**PIK3CB, Phosphatidylinositol 4,5-bisphosphate 3-kinase catalytic subunit beta isoform in Homo sapiens**

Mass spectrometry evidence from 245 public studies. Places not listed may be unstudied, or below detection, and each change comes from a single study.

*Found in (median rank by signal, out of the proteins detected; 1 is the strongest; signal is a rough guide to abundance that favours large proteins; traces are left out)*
* CD34+ bone marrow cells | no. 78 of 4100 (1 study)
* lentoid bodies | no. 740 of 8700 (1 study)
* THP-1 macrophages (Homo sapiens with Vaccinia virus) | no. 1000 of 7200 (1 study)
* blood platelets | no. 960 of 3200 (3 studies, 780 to 1200)
* placenta barrier model | no. 1500 of 7000 (1 study)
* colorectal adenoma | no. 1400 of 6300 (2 studies, 1200 to 1700)
* VCaP cells | no. 1700 of 7100 (1 study)
* naive T cells | no. 1600 of 5400 (1 study)
* UPMM2 cells | no. 1300 of 3000 (1 study)
* platelets | no. 1400 of 3500 (5 studies, 1100 to 2100)
* PANC-1 cells | no. 2300 of 8500 (2 studies, 550 to 4000)
* skin tumor | no. 2100 of 6500 (1 study)
* K029A cells | no. 2100 of 6600 (1 study)
* memory T cells | no. 2000 of 5500 (1 study)
* BT-20 cells | no. 2400 of 8100 (1 study)
* colon organoids | no. 1500 of 3300 (1 study)
* UPMM3 cells | no. 1500 of 3200 (1 study)
* blood | no. 1600 of 3400 (1 study)
* LNCaP AI cells | no. 2300 of 6700 (1 study)
* kidney | no. 2300 of 6400 (1 study)
* white matter | no. 2400 of 6900 (1 study)
* NALM-6 cells | no. 2700 of 8100 (1 study)
* Caco-2 cells | no. 2300 of 6000 (2 studies, 1300 to 3300)
* sperm | no. 2500 of 6800 (2 studies)
* skeletal muscle | no. 2200 of 5100 (1 study)
* mammary epithelial and breast cancer cell lines | no. 2000 of 4300 (1 study)
* iPSC-derived myoblasts | no. 2400 of 5700 (1 study)
* pleura | no. 2400 of 5500 (1 study)
* NCI-H929 cells | no. 3000 of 8500 (1 study)
* liver | no. 2700 of 7000 (2 studies, 960 to 4500)
* UPMD2 cells | no. 1900 of 3200 (1 study)
* blood neutrophils | no. 2200 of 4100 (3 studies, 1600 to 3000)
* MEL202 R625G-DEG cells | no. 3000 of 7900 (1 study)
* left ventricle | no. 2400 of 5000 (1 study)
* K562 cells | no. 2900 of 7100 (13 studies, middle half 2700 to 4100)
* peripheral blood AML blasts | no. 2600 of 5500 (1 study)
* SK-MEL-28 cells | no. 3700 of 11000 (1 study)
* intestinal epithelial cell monolayers | no. 2700 of 5500 (1 study)
* neutrophils | no. 2300 of 4000 (2 studies, 1800 to 2800)
* T47D cells | no. 2700 of 5300 (2 studies, 2500 to 2800)
* NCI-H1568 cells | no. 3100 of 7200 (1 study)
* heart left ventricle | no. 2700 of 5300 (2 studies, 920 to 4500)
* left atrium | no. 2700 of 5300 (1 study)
* peripheral blood mononuclear cells | no. 3000 of 6500 (2 studies, 2100 to 4000)
* liver spheroids | no. 2900 of 5900 (1 study)
* peripheral blood leukocytes | no. 2400 of 4100 (1 study)
* right atrium | no. 2800 of 5300 (1 study)
* organotypic epidermis | no. 3100 of 6700 (1 study)
* pancreatic islets | no. 2600 of 4700 (1 study)
* prefrontal cortex | no. 3600 of 8500 (1 study)
* TEX cells | no. 3200 of 6800 (1 study)
* KBM-7 cells | no. 3400 of 7500 (1 study)
* 22Rv1 cells | no. 3200 of 7000 (2 studies, 2200 to 4300)
* U937 cells | no. 3400 of 7300 (1 study)
* NCI-H660 cells | no. 3900 of 9500 (1 study)
* MCF7 and T47D cells | no. 3500 of 7400 (1 study)
* kidney tubular epithelial cells | no. 3900 of 9200 (1 study)
* HT-29 cells | no. 3700 of 8300 (4 studies, 960 to 6400)
* iPSC-derived cardioids | no. 2800 of 4600 (1 study)
* SCaBER cells | no. 3000 of 5400 (1 study)
* BT-549 cells | no. 3500 of 7000 (1 study)
* ARPE-19 cells | no. 3800 of 8300 (1 study)
* JJN-3 cells | no. 3900 of 8400 (1 study)
* enteroids | no. 3400 of 6300 (1 study)
* RKO cells | no. 3600 of 7000 (1 study)
* OCI-Ly1 cells | no. 3800 of 7900 (1 study)
* MCF7 cells | no. 3600 of 7200 (13 studies, middle half 2000 to 4700)
* kidney tubules | no. 3000 of 5000 (1 study)
* dermal fibroblasts | no. 3600 of 7100 (2 studies, 3200 to 4000)
* A375 cells | no. 4000 of 8100 (3 studies, 760 to 4700)
* kidney cortex | no. 3500 of 6200 (1 study)
* SUM159PT cells | no. 3700 of 6800 (2 studies, 3100 to 4300)
* GAMG cells | no. 3600 of 6600 (1 study)
* lymphoma cell lines | no. 4300 of 9100 (1 study)
* articular chondrocytes | no. 3900 of 7200 (1 study)
* OVCAR-8 cells | no. 3600 of 6000 (1 study)
* LS180 cells | no. 4800 of 11000 (1 study)
* AML cells | no. 3600 of 6200 (2 studies, 3500 to 3700)
* NCI-H1975 cells | no. 4100 of 7900 (1 study)
* HFFF-TERT fibroblasts (Homo sapiens with Human betaherpesvirus 5) | no. 4100 of 7800 (1 study)
* lung | no. 4600 of 9800 (2 studies, 4200 to 4900)
* THP-1 cells (Homo sapiens with Semliki Forest virus) | no. 3300 of 4900 (1 study)
* HT-1080 cells | no. 4300 of 8500 (2 studies, 3700 to 4900)
* LNCaP cells | no. 3800 of 6400 (4 studies, 3600 to 4400)
* Calu-3 cells (Homo sapiens with Severe acute respiratory syndrome coronavirus 2) | no. 4100 of 7500 (2 studies, 3000 to 5100)
* MFM223 and MDA-MB-231 cells | no. 3900 of 6900 (1 study)
* kidney tubulointerstitium | no. 3900 of 6800 (1 study)
* Jurkat cells | no. 4100 of 7300 (4 studies, 4000 to 6200)
* trophectoderm-like cells | no. 4400 of 8600 (1 study)
* HaCaT cells (Homo sapiens with Human alphaherpesvirus 1) | no. 3900 of 6600 (1 study)
* Huh7 cells | no. 4900 of 10000 (2 studies, 4500 to 5200)
* ME-1 cells | no. 3600 of 5800 (1 study)
* melanoma | no. 4100 of 7400 (2 studies, 3300 to 4900)
* Caco-2 cells (Homo sapiens with Severe acute respiratory syndrome coronavirus 2) | no. 3500 of 5200 (1 study)
* peripheral blood leukemia cells | no. 3600 of 5600 (2 studies, 3500 to 3800)
* NCI-H2030 cells | no. 4300 of 7900 (1 study)
* cultured breast cell line | no. 4100 of 6900 (1 study)
* colorectal cancer organoids | no. 3900 of 6400 (1 study)
* intestinal organoid monolayers (Homo sapiens with microbial community) | no. 3900 of 6300 (1 study)
* THP-1 cells | no. 3900 of 6200 (6 studies, 3100 to 4800)
* metastatic pancreatic ductal adenocarcinoma tumor | no. 4100 of 7000 (1 study)
* A549 cells | no. 4300 of 7400 (6 studies, 3100 to 6200)
* HCT116 cells | no. 4700 of 8800 (4 studies, 3700 to 5200)
* A431 cells | no. 4500 of 7900 (1 study)
* LM2 cells | no. 4300 of 7400 (1 study)
* iPSC-derived neurons | no. 4300 of 7500 (2 studies, 3000 to 5700)
* germinal vesicle oocytes | no. 3900 of 6000 (1 study)
* MelJuSo cells | no. 4100 of 6700 (1 study)
* Ewing sarcoma cells | no. 4300 of 7300 (1 study)
* KCNR cells | no. 4700 of 8700 (1 study)
* PC-3 cells | no. 4600 of 8300 (2 studies, 4300 to 4900)
* HEK293T cells | no. 4600 of 8100 (2 studies, 4100 to 5100)
* breast tumor | no. 4200 of 6700 (1 study)
* MOLT-4 cells | no. 4000 of 6100 (1 study)
* A-498 cells | no. 4400 of 7400 (1 study)
* SK-MEL-2 cells | no. 4200 of 6600 (1 study)
* renal proximal tubular epithelial cells (Homo sapiens with BK polyomavirus) | no. 4100 of 6400 (1 study)
* hTERT RPE-1 cells | no. 4600 of 7800 (2 studies, 4400 to 4800)
* OCI-AML3 cells | no. 4000 of 6000 (1 study)
* patient-derived tumoroids | no. 4200 of 6600 (1 study)
* MRC-5 cells (Homo sapiens with Simian adenovirus Y25 with Severe acute respiratory syndrome coronavirus 2) | no. 4000 of 5900 (1 study)
* IMR-90 cells | no. 4700 of 8100 (1 study)
* prostate cancer organoids | no. 4400 of 7100 (1 study)
* bone marrow mesenchymal stem cells | no. 4400 of 7100 (1 study)
* SW480 cells | no. 4400 of 7200 (2 studies, 3500 to 5300)
* renal proximal tubular epithelial cells | no. 4200 of 6400 (1 study)
* osteosarcoma cells | no. 4400 of 7100 (1 study)
* MRC-5 cells | no. 4000 of 5900 (1 study)
* RC-K8 cells | no. 4700 of 7800 (1 study)
* MM6 cells | no. 4000 of 5900 (1 study)
* leukemic stem/progenitor cells | no. 4700 of 7800 (1 study)
* CD34+ hematopoietic stem/progenitor cells | no. 4400 of 7000 (1 study)
* SW1463 cells | no. 4900 of 8600 (1 study)
* H460 cells | no. 4300 of 6500 (1 study)
* MDA-MB-468 cells | no. 5000 of 8800 (2 studies, 4000 to 5900)
* H441 cells | no. 4700 of 7700 (2 studies, 4600 to 4700)
* osteoblasts | no. 4500 of 7100 (1 study)
* U1 cells (Homo sapiens with Human immunodeficiency virus 1) | no. 4300 of 6400 (1 study)
* WM239A cells | no. 4500 of 7200 (1 study)
* HFFF-TERT fibroblasts (Homo sapiens with human cytomegalovirus) | no. 4600 of 7300 (1 study)
* HepG2 cells | no. 4800 of 8200 (3 studies, 4100 to 6500)
* MEG-01 cells | no. 4600 of 7400 (1 study)
* giant cell tumor of bone cells | no. 4600 of 7000 (1 study)
* MDA-MB-231 cells | no. 5300 of 9300 (5 studies, 3600 to 6500)
* iPSC-derived cardiomyocytes | no. 5100 of 8600 (2 studies, 3600 to 6500)
* AsPC-1 cells | no. 4500 of 6700 (1 study)
* HaCaT cells | no. 5000 of 8100 (2 studies, 4000 to 6000)
* SEM cells | no. 5100 of 8100 (1 study)
* glioblastoma cells | no. 5300 of 8700 (2 studies, 4300 to 6300)
* SK-MEL-147 cells | no. 5100 of 8000 (1 study)
* GP2d cells | no. 4700 of 6700 (1 study)
* pancreatic tumor | no. 5200 of 8200 (2 studies, 4700 to 5700)
* MV4-11 cells | no. 5300 of 8400 (2 studies, 4900 to 5600)
* T-ALL cells | no. 5000 of 7500 (1 study)
* liver metastasis | no. 4800 of 7000 (1 study)
* DLD-1 cells | no. 5600 of 9300 (2 studies, 5400 to 5700)
* MCF10A cells | no. 5000 of 7400 (3 studies, 4900 to 5700)
* SH-SY5Y cells | no. 5200 of 8100 (6 studies, 2700 to 6500)
* COR-L24 cells | no. 5400 of 8500 (1 study)
* ovarian tumor | no. 5100 of 7700 (2 studies, 4400 to 5800)
* MAST109 cells | no. 5500 of 8700 (1 study)
* Mast97 cells | no. 5600 of 8700 (1 study)
* prostate cancer cells | no. 5800 of 9600 (1 study)
* SNU-C5 cells | no. 5400 of 8000 (1 study)
* D283 Med cells | no. 5900 of 9600 (1 study)
* LPS141 cells | no. 5500 of 8200 (1 study)
* SNU-C5 cells (Homo sapiens with Escherichia coli) | no. 5800 of 9100 (1 study)
* PSN1 cells | no. 5900 of 8900 (1 study)
* embryoid bodies | no. 6200 of 9500 (1 study)
* iPSC-derived neural cells | no. 5800 of 8300 (1 study)
* A549 cells (Homo sapiens with Influenza A virus) | no. 6000 of 8800 (2 studies, 5900 to 6100)
* 1321N1 cells | no. 6700 of 11000 (1 study)
* embryonic stem cells | no. 6200 of 8900 (1 study)
* HEK293 cells | no. 6900 of 11000 (1 study)
* colorectal tumor | no. 6800 of 10000 (1 study)
* Merkel cell carcinoma xenograft tumor (Homo sapiens with Mus musculus) | no. 7000 of 11000 (1 study)

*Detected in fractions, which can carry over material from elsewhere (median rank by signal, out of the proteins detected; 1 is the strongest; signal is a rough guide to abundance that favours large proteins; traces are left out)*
* cerebral cortex, microvessels | no. 1000 of 6100 (1 study)
* MDA-MB-231 cells, cytosol | no. 1000 of 4200 (1 study)

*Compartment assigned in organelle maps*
* actin cytoskeleton | HEK293 cells

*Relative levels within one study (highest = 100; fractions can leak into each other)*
* HCC70 cells 100, HCC1569 cells 90, MCF7 cells 75, LCC2 cells 64, down to HCC1187 cells 48
* T47D cells 100, HCC1419 cells 80, BT-20 cells 80, HCC1143 cells 74, down to SUM149PT cells 49
* HCC2157 cells 100, HCC1599 cells 99, SUM185PE cells 78, BT-549 cells 66, down to MDA-MB-231 cells 54
* NCI-H1975 cells 100, MCF7 cells 98, K562 cells 85, NCI-H2030 cells 84, down to BLM cells 29

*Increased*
* 22Rv1 prostate cancer cells vs benign RWPE-1 cells, both in MEM [human 22Rv1 prostate cancer cells vs human RWPE-1 benign prostate epithelial cells]: 2.2x (n=3)
* term vs second trimester gestation [extracellular vesicles isolated from human amniotic fluid]: 4.2x (n=6)
* SARS-CoV-2 infection (24 h) vs mock [human Calu-3 cells]: 1.7x (n=3)
* cortical organoids (IDMA medium) vs undifferentiated iPSCs [10-week cortical organoids differentiated from human induced pluripotent stem cells vs human induced pluripotent stem cells (UCLiOO017-A-1 line)]: quantified only in IDMA organoid (n=3)
* embryoid body differentiation vs undifferentiated stem cells [embryoid bodies differentiated from human HS980 embryonic stem cells vs human HS980 embryonic stem cells]: 1.4x (n=3)
* HSV-1 infection 72 h vs 0 h [human gingival fibroblasts cultured in vitro]: 2x (n=3)
* chronic heat stress 39 °C for 4 days vs 37 °C, Hsp90α knockout [human HEK293T cells]: 2.4x (n=3)
* 14 days on 2D polystyrene vs day 0 [CD34-positive hematopoietic stem cells from mobilized peripheral blood of healthy donors, expanded in vitro]: 3x (n=4)
* 14 days on 3D PDMS scaffolds vs day 0 [CD34-positive hematopoietic stem cells from mobilized peripheral blood of healthy donors, expanded in vitro]: 3x (n=4)
* MG132 (from 2 h after infection) vs no MG132, in vaccinia virus infection at 12 h [human HFFF-TERT fibroblasts]: 1.4x (n=3)
* induced hepatocytes vs iPSCs, both control [induced hepatocytes differentiated from human iPSCs in culture vs human induced pluripotent stem cells]: quantified only in iHep control (n=5)
* day 4 of differentiation vs day 0 iPSCs [human Ff-I01 iPSCs differentiated into hepatocyte-like cells in 2D culture]: 2.5x (n=2)
* day 21 of differentiation vs day 0 iPSCs [human Ff-I01 iPSCs differentiated into hepatocyte-like cells in 2D culture]: 1.7x (n=3)
* imatinib-resistant ImR vs parental K562, both drug-free [human K562 chronic myeloid leukemia cells and their imatinib-resistant derivative ImR]: 1.4x (n=4)
* LNCaP prostate cancer cells vs benign RWPE-1 cells, both in MEM [human LNCaP prostate cancer cells vs human RWPE-1 benign prostate epithelial cells]: 2x (n=3)
* radioresistant vs parental (radiosensitive) [human MDA-MB-231 triple-negative breast cancer cells]: 2.4x (n=3)
* day 59 duct-like organoids vs day 13 pancreatic progenitors [pancreatic cells differentiated in vitro from human embryonic stem cell line HUES8]: 1.6x (n=3)
* PC3 prostate cancer cells vs benign RWPE-1 cells, both in MEM [human PC3 prostate cancer cells vs human RWPE-1 benign prostate epithelial cells]: 1.5x (n=3)
* day 8 vs day 0 of neuronal induction, 3D culture [human ReNcell neural stem cells differentiated into neurons]: 1.3x (n=2)
* day 18 vs day 0 of neuronal induction, 3D culture [human ReNcell neural stem cells differentiated into neurons]: 1.3x (n=2)
* palbociclib alone (enlarged) vs palbociclib plus Torin1 for 6 days [human RPE1 cells arrested in G1 with palbociclib]: 1.5x (n=3)
* SW620 vs SW480 cells [human SW620 colorectal adenocarcinoma cells vs human SW480 colorectal adenocarcinoma cells]: 1.4x (n=3)
* day 60 vs day 40 [intact dorsal forebrain-enriched telencephalic organoids grown from human H9 embryonic stem cells]: 1.4x (n=3)

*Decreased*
* CR-1-31-B (10 nM, 36 h) vs DMSO [human A375 melanoma cells]: quantified only in A375 DMSO (n=4)
* EBV infection (2 days) vs uninfected [primary B cells isolated from human peripheral blood and cultured]: 1.5x (n=3)
* EBV infection (4 days) vs uninfected [primary B cells isolated from human peripheral blood and cultured]: 1.7x (n=3)
* EBV infection (7 days) vs uninfected [primary B cells isolated from human peripheral blood and cultured]: 1.6x (n=3)
* hypoxia (1% O2, 1 week) vs normoxia (21% O2) [human HEK293 wild-type cells]: 2x (n=3)
* miR-34a vs negative control siRNA [human HEK293T cells]: 1.3x (n=5)
* Inflachromene (5 days) vs untreated [proliferative early-passage human IMR90 lung fibroblasts]: 1.7x (n=3)
* day 6 vs day 0 of neuronal differentiation [H9 human embryonic stem cells differentiating into induced neurons by NGN2 induction]: 1.5x (n=2)
* day 8 vs day 0 of neuronal differentiation [H9 human embryonic stem cells differentiating into induced neurons by NGN2 induction]: 1.3x (n=2)
* iPSC 201B7 vs parental dermal fibroblasts [human induced pluripotent stem cells 201B7 vs human dermal fibroblasts HDF1388 in culture]: 4.6x (n=3)
* chronic BRAF-inhibitor resistant vs parental, both DMSO-treated [human K029A melanoma cells]: 1.8x (n=3)
* cisplatin-resistant vs cisplatin-sensitive [human MDA-MB-231 triple-negative breast cancer cells]: 1.5x (n=3)
* 100 nM crenolanib vs DMSO control [extracellular vesicles secreted by human MOLM-14 acute myeloid leukemia cells]: 2x (n=3)
* 10 nM crenolanib plus 50 nM HPI-1 vs DMSO control [extracellular vesicles secreted by human MOLM-14 acute myeloid leukemia cells]: 1.8x (n=3)
* 5 uM brequinar (24 h) vs DMSO [human PaTu-8988T pancreatic cancer cells]: 1.3x (n=3)
* 12 h after enzymatic dissociation vs undissociated monolayer [human induced pluripotent stem cell-derived retinal pigment epithelium monolayers]: 1.7x (n=3)
* 48 h after enzymatic dissociation vs undissociated monolayer [human induced pluripotent stem cell-derived retinal pigment epithelium monolayers]: 1.8x (n=3)
* rosiglitazone vs DMSO (8 days) [in vitro differentiated human SGBS adipocytes]: 1.5x (n=3)

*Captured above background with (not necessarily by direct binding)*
* StcE E447D pull-down vs unenriched lysate [StcE E447D mucin pull-downs from human OVCAR-3 ovarian cancer cell lysate vs human OVCAR-3 ovarian cancer cell lysate]: 41x (n=3)

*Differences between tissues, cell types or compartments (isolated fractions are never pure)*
* nucleus vs cytosol, resting cells [Homo sapiens CD4+ T cells]: 5.3x lower (n=3)
* membrane/organelle fraction vs cytosol, resting cells [Homo sapiens CD4+ T cells]: 3.7x lower (n=3)
* HT-29 cells vs iPSCs [Homo sapiens]: 1.5x higher (n=3)
* 100,000 g pellet vs 10,000 g pellet [extracellular vesicles from conditioned medium of human Jurkat cells]: 2.6x higher (n=3)
* RKO cells vs iPSCs [Homo sapiens]: 1.4x higher (n=3)